# Kryptolebias marmoratus XP_017288392.1, protein disulfide-isomerase A3

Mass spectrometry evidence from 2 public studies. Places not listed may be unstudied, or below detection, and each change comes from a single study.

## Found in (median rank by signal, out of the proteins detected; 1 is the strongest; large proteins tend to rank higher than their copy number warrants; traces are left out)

liver	#20 of 800 (1 study)
gonad	#28 of 370 (1 study)
forebrain	#100 of 1200 (1 study)
brain	#94 of 810 (1 study)